**Cns1/TTC4 wheel domain-containing protein (CTHT_0038690), Chaetomium thermophilum**

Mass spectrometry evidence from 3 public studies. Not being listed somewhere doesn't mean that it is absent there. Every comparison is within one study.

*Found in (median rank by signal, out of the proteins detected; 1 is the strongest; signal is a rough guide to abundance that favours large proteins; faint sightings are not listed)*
• cultured cells; no. 850 of 5000 (1 study)
• mycelium; no. 1600 of 3700 (1 study)

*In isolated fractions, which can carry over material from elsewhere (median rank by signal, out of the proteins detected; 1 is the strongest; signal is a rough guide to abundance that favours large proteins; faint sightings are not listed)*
• cultured cells, high-molecular-weight SEC fractions; no. 300 of 3000 (1 study)